# Receptor tyrosine-protein kinase erbB-4 (Erbb4), Rattus norvegicus

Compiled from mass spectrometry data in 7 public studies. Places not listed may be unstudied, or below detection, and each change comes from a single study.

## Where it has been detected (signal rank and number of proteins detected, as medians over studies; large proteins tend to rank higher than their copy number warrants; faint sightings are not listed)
  neurointermediate lobe of pituitary: #2800 of 7400 (2 studies, 2700 to 2900)
  kidney tubules: #2700 of 5900 (1 study)
  frontal cortex: #4300 of 6700 (1 study)
  hippocampus: #5400 of 8500 (2 studies, 5100 to 5800)

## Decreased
  Tbx18 transduction vs GFP transduction [neonatal rat ventricular myocytes in culture]: 1.7x (n=5)